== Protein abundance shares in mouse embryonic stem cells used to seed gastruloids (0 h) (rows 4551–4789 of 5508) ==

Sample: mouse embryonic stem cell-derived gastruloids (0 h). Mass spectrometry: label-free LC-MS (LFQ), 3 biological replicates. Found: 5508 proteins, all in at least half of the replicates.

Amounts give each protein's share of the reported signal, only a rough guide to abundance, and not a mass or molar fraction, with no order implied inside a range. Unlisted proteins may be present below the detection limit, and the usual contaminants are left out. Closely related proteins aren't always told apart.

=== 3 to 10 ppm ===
gene name	name
2700097O09Rik	RIKEN cDNA 2700097O09 gene
Abcb8	Mitochondrial potassium channel ATP-binding subunit
Acbd5	Acyl-CoA-binding domain-containing protein 5
Acbd6	Acyl-CoA-binding domain-containing protein 6
Adam10	Disintegrin and metalloproteinase domain-containing protein 10
Agap3	Arf-GAP with GTPase, ANK repeat and PH domain-containing protein 3
Ago1	Protein argonaute-1
Akt1	RAC-alpha serine/threonine-protein kinase
Alg11	GDP-Man:Man(3)GlcNAc(2)-PP-Dol alpha-1,2-mannosyltransferase
Als2	Alsin
Aplp2	Amyloid beta precursor like protein 2
Arfip2	Arfaptin-2
Arfrp1	ADP-ribosylation factor-related protein 1
Arhgap21	Rho GTPase-activating protein 21
Arhgap5	Rho GTPase-activating protein 5
Arid4b	AT-rich interactive domain-containing protein 4B
Arl14ep	ARL14 effector protein
Armh3	Armadillo-like helical domain-containing protein 3
Atad2b	ATPase family, AAA domain containing 2B
Bach1	Transcription regulator protein BACH1
Bag4	BAG family molecular chaperone regulator 4
Banp	Protein BANP
Bcl2l1	Bcl-2-like protein 1
Bcs1l	Mitochondrial chaperone BCS1
Bin2	Bridging integrator 2
Bloc1s1	Biogenesis of lysosome-related organelles complex 1 subunit 1
Brd1	Bromodomain-containing protein 1
Brd8	Bromodomain-containing protein 8
Brms1l	Breast cancer metastasis-suppressor 1-like protein
Caap1	Caspase activity and apoptosis inhibitor 1
Cbx2	Chromobox protein homolog 2
Ccdc51	Mitochondrial potassium channel
Ccdc90b	Coiled-coil domain-containing protein 90B, mitochondrial
Cdc37l1	Hsp90 co-chaperone Cdc37-like 1
Cdc42bpg	Serine/threonine-protein kinase MRCK gamma
Cdipt	CDP-diacylglycerol--inositol 3-phosphatidyltransferase
Cdk8/Cdk19	Cyclin-dependent kinase 8
Cenpc	Centromere protein C
Cep72	Centrosomal protein of 72 kDa
Cers4	Ceramide synthase 4
Cers5	Ceramide synthase 5
Cfap418	Cilia- and flagella-associated protein 418
Chmp6	Charged multivesicular body protein 6
Clk3	Dual specificity protein kinase CLK3
Cnep1r1	Nuclear envelope phosphatase-regulatory subunit 1
Cnot4	CCR4-NOT transcription complex subunit 4
Cnp	2',3'-cyclic-nucleotide 3'-phosphodiesterase
Coa6	Cytochrome c oxidase assembly factor 6 homolog
Commd2	COMM domain-containing protein 2
Commd5	COMM domain-containing protein 5
Cryab	Alpha-crystallin B chain
Ctsc	Dipeptidyl peptidase 1
Ctu1	Cytoplasmic tRNA 2-thiolation protein 1
Cwc25	Pre-mRNA-splicing factor CWC25 homolog
Dalrd3	DALR anticodon-binding domain-containing protein 3
Dapk1	Death-associated protein kinase 1
Daxx	Death domain-associated protein 6
Ddx19b	RNA helicase
Diablo	Diablo IAP-binding mitochondrial protein
Dnd1	Dead end protein homolog 1
Dph6	Diphthine--ammonia ligase
Dpy19l1	Protein C-mannosyl-transferase DPY19L1
Dpysl4	Dihydropyrimidinase-related protein 4
Ei24	Etoposide-induced protein 2.4
Elf2	ETS-related transcription factor Elf-2
Enc1	Ectoderm-neural cortex protein 1
Epdr1	Mammalian ependymin-related protein 1
Epha4	Ephrin type-A receptor 4
Eps8	Epidermal growth factor receptor kinase substrate 8
Ercc5	DNA excision repair protein ERCC-5
Erf	ETS domain-containing transcription factor ERF
Fbxo3	F-box only protein 3
Fbxw9	F-box/WD repeat-containing protein 9
Fdx1	Adrenodoxin, mitochondrial
Fhip2a	FHF complex subunit HOOK interacting protein 2A
Firrm	FIGNL1-interacting regulator of recombination and mitosis
Fnbp1	Formin-binding protein 1
Gabpb2	GA-binding protein subunit beta-2
gag-pol	Putative gag-pol protein
Garre1	Granule associated Rac and RHOG effector 1
Gatd1	Glutamine amidotransferase-like class 1 domain-containing protein 1
Gdap1l1	Ganglioside-induced differentiation-associated protein 1-like 1
Gk5	Glycerol kinase 5
Gm17067	Predicted gene 17067
Gmpr	GMP reductase 1
Gng3	Guanine nucleotide-binding protein G(I)/G(S)/G(O) subunit gamma-3
Gnpda2	Glucosamine-6-phosphate deaminase 2
Gpkow	G-patch domain and KOW motifs-containing protein
Gprc5c	G-protein coupled receptor family C group 5 member C
Gpt2	Alanine aminotransferase 2
Hacd2	Very-long-chain (3R)-3-hydroxyacyl-CoA dehydratase 2
Hrob	Homologous recombination OB-fold protein
Hs2st1	Heparan sulfate 2-O-sulfotransferase 1
Hsf1	Heat shock factor protein 1
Hspa13	Heat shock 70 kDa protein 13
Hspa2	Heat shock-related 70 kDa protein 2
Igf1r	Insulin-like growth factor 1 receptor
Inf2	Inverted formin-2
Inpp5b	Type II inositol 1,4,5-trisphosphate 5-phosphatase
Ipo13	Importin-13
Irs2	Insulin receptor substrate 2
Kank1	KN motif and ankyrin repeat domains 1
Kansl3	KAT8 regulatory NSL complex subunit 3
Khdc4	KH homology domain-containing protein 4
Lman2l	VIP36-like protein
Lmf2	Lipase maturation factor 2
Lnpk	Endoplasmic reticulum junction formation protein lunapark
Lpin1	Phosphatidate phosphatase LPIN1
Maco1	Macoilin
Man1a2	Mannosyl-oligosaccharide 1,2-alpha-mannosidase IB
Mboat7	Membrane-bound acylglycerophosphatidylinositol O-acyltransferase MBOAT7
Med13	Mediator of RNA polymerase II transcription subunit 13
Med9	Mediator of RNA polymerase II transcription subunit 9
Mif4gd	MIF4G domain-containing protein
Mindy1	Ubiquitin carboxyl-terminal hydrolase MINDY-1
Mios	GATOR2 complex protein MIOS
Mkrn2	E3 ubiquitin-protein ligase makorin-2
Mlst8	Target of rapamycin complex subunit LST8
Morc1	MORC family CW-type zinc finger protein 1
Mrm3	rRNA methyltransferase 3, mitochondrial
Mrpl33	Large ribosomal subunit protein bL33m
Mrps14	Small ribosomal subunit protein uS14m
Mrtfb	Myocardin-related transcription factor B
Msra	Mitochondrial peptide methionine sulfoxide reductase
Mybl2	Myb-related protein B
Myo19	Unconventional myosin-XIX
Ncaph2	Condensin-2 complex subunit H2
Ndrg3	Protein NDRG3
Nefm	Neurofilament medium polypeptide
Nf1	Neurofibromin
Niban1	Protein Niban 1
Nktr	NK-tumor recognition protein
Noct	Nocturnin
Nsd2	Histone-lysine N-methyltransferase NSD2
Ormdl3	ORM1-like protein 3
P0C913	Overexpressed in colon carcinoma 1 protein homolog
Paat	ATPase PAAT
Pan3	PAN2-PAN3 deadenylation complex subunit Pan3
Parvb	Beta-parvin
Pcbp3	Poly(rC)-binding protein 3
Pdlim3	PDZ and LIM domain protein 3
Pex10	Peroxisome biogenesis factor 10
Pggt1b	Geranylgeranyl transferase type-1 subunit beta
Phf8	Histone lysine demethylase PHF8
Phkb	Phosphorylase b kinase regulatory subunit beta
Pi4kb	Phosphatidylinositol 4-kinase beta
Pik3cb	Phosphatidylinositol 4,5-bisphosphate 3-kinase catalytic subunit beta isoform
Plekho2	Pleckstrin homology domain-containing family O member 2
Pm20d1	N-fatty-acyl-amino acid synthase/hydrolase PM20D1
Ppp1r1a	Protein phosphatase 1 regulatory subunit 1A
Prpf18	Pre-mRNA-splicing factor 18
Prxl2b	Prostamide/prostaglandin F synthase
Ptar1	Protein prenyltransferase alpha subunit repeat containing 1
Pus7l	Pseudouridylate synthase PUS7L
Pusl1	tRNA pseudouridine synthase-like 1
Q5XFZ0	UPF0711 protein C18orf21 homolog
Rab4b	Ras-related protein Rab-4B
Rad23a	UV excision repair protein RAD23 homolog A
Rad51ap1	RAD51-associated protein 1
Ralbp1	RalA-binding protein 1
Raph1	Ras association (RalGDS/AF-6) and pleckstrin homology domains 1
Rdh13	Retinol dehydrogenase 13
Reep4	Receptor expression-enhancing protein 4
Retreg3	Reticulophagy regulator 3
Rfx3	Transcription factor RFX3
Rictor	Rapamycin-insensitive companion of mTOR
Ripk1	Receptor-interacting serine/threonine-protein kinase 1
Rnf31	E3 ubiquitin-protein ligase RNF31
rp9	Retinitis pigmentosa 9 protein homolog
Rpap2	Putative RNA polymerase II subunit B1 CTD phosphatase Rpap2
Rpp25l	Ribonuclease P protein subunit p25-like protein
Rufy1	RUN and FYVE domain-containing protein 1
Rufy3	RUN and FYVE domain containing 3
Rxrb	Retinoic acid receptor RXR-beta
Scfd2	Sec1 family domain-containing protein 2
Septin10	Septin-10
Sh3bp5l	SH3 domain-binding protein 5-like
Sil1	Nucleotide exchange factor SIL1
Ska1	SKA complex subunit 1
Slc25a12	Electrogenic aspartate/glutamate antiporter SLC25A12, mitochondrial
Slc30a7	Zinc transporter 7
Slc33a1	Acetyl-coenzyme A transporter 1
Slc44a1	Choline transporter-like protein 1
Slmap	Sarcolemmal membrane-associated protein
Smg5	Nonsense-mediated mRNA decay factor SMG5
Smug1	Single-strand selective monofunctional uracil DNA glycosylase
Snap29	Synaptosomal-associated protein 29
Snapin	SNARE-associated protein Snapin
Snx9	Sorting nexin-9
Sort1	Sortilin
Spen	Msx2-interacting protein
Stx6	Syntaxin-6
Stxbp3	Syntaxin-binding protein 3
Suv39h2	Histone-lysine N-methyltransferase SUV39H2
Svil	Supervillin
Syk	Tyrosine-protein kinase SYK
Tab1	TGF-beta-activated kinase 1 and MAP3K7-binding protein 1
Taf1c	TATA box-binding protein-associated factor RNA polymerase I subunit C
Tango6	Transport and Golgi organization protein 6 homolog
Tax1bp3	Tax1-binding protein 3
Tdrd12	Putative ATP-dependent RNA helicase TDRD12
Tfdp1	Transcription factor Dp-1
Them6	Protein THEM6
Timm10b	Mitochondrial import inner membrane translocase subunit Tim10 B
Timm17a	Mitochondrial import inner membrane translocase subunit Tim17-A
Tipin	TIMELESS-interacting protein
Tlk1	Serine/threonine-protein kinase tousled-like 1
Tm9sf1	Transmembrane 9 superfamily member 1
Tmem120a	Transmembrane protein 120A
Tmem256	Transmembrane protein 256
Tnfrsf10b	Tumor necrosis factor receptor superfamily member 10B
Tnrc6a	Trinucleotide repeat-containing gene 6A protein
Tomm6	Mitochondrial import receptor subunit TOM6 homolog
Tor1aip2	Torsin-1A-interacting protein 2
Trappc6b	Trafficking protein particle complex subunit 6B
Triap1	TP53-regulated inhibitor of apoptosis 1
Ttc21b	Tetratricopeptide repeat protein 21B
Ttc38	Tetratricopeptide repeat protein 38
Ube2f	NEDD8-conjugating enzyme UBE2F
Ube2t	Ubiquitin-conjugating enzyme E2 T
Ube4a	Ubiquitin conjugation factor E4 A
Ubp1	Upstream-binding protein 1
Ufsp2	Ufm1-specific protease 2
Uqcc3	Ubiquinol-cytochrome-c reductase complex assembly factor 3
Vezf1	Vascular endothelial zinc finger 1
Vps13a	Intermembrane lipid transfer protein VPS13A
Vps37a	Vacuolar protein sorting-associated protein 37A
Vwa8	von Willebrand factor A domain-containing protein 8
Wdr7	WD repeat-containing protein 7
Wee1	Wee1-like protein kinase
Xxylt1	Xyloside xylosyltransferase 1
Ybx2	Y-box-binding protein 2
Zcchc10	Zinc finger CCHC domain-containing protein 10
Zfp334	Zinc finger protein 334
Zfp36l2	mRNA decay activator protein ZFP36L2
Zfp978	Zinc finger protein 978
Zfp998	Zinc finger protein 998
Znf385a	Zinc finger protein 385A
Znf516	Zinc finger protein 516